T05E12.6a CUB_2 domain-containing protein, Caenorhabditis elegans

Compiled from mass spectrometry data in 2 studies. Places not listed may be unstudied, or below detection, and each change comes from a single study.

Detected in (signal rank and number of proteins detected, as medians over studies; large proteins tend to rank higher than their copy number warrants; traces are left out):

• L4 larva | no. 2200 of 6000 (1 study)
• whole body | no. 2600 of 5800 (2 studies, 1700 to 3500)

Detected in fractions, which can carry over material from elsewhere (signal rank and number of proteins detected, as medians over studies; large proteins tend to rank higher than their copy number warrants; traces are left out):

• L4 larva, mitochondria | no. 1000 of 5900 (1 study)